**Gallus gallus LisH domain-containing protein (RCJMB04_25f13)**

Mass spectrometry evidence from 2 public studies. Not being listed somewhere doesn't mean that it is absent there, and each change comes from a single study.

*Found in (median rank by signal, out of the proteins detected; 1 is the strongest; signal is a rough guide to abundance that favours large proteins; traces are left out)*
chondrogenic micromass culture  #1600 of 5900 (1 study)

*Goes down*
chondrogenic micromass cultures from chicken embryonic limb bud chondroprogenitor cells; day 15 vs day 1 of chondrogenic culture: 2.5-fold (n=3)
chondrogenic micromass cultures from chicken embryonic limb bud chondroprogenitor cells; day 6 vs day 1 of chondrogenic culture: 2.6-fold (n=3)

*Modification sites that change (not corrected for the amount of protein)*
S575 phosphorylation (Q5F3A3): chicken embryos (blastoderm); cold storage at 16 °C for 1 day vs fresh: 1.3-fold higher (n=3)
S575 phosphorylation (Q5F3A3): chicken embryos (blastoderm); diapause (cold storage at 16 °C for about a week) vs fresh: 1.6-fold higher (n=3)
S575 phosphorylation (Q5F3A3): chicken embryos (blastoderm); 4 h incubation at 37.8 °C vs diapause: 1.5-fold lower (n=3)
S575+S587 phosphorylation (Q5F3A3): chicken embryos (blastoderm); diapause (cold storage at 16 °C for about a week) vs fresh: 1.5-fold lower (n=3)
S575+S587 phosphorylation (Q5F3A3): chicken embryos (blastoderm); 4 h incubation at 37.8 °C vs diapause: 1.3-fold higher (n=3)
S626 phosphorylation (Q5F3A3): chicken embryos (blastoderm); cold storage at 16 °C for 1 day vs fresh: 2.1-fold lower (n=3)
S626 phosphorylation (Q5F3A3): chicken embryos (blastoderm); diapause (cold storage at 16 °C for about a week) vs fresh: 1.8-fold lower (n=3)
S626 phosphorylation (Q5F3A3): chicken embryos (blastoderm); 4 h incubation at 37.8 °C vs diapause: 1.7-fold higher (n=3)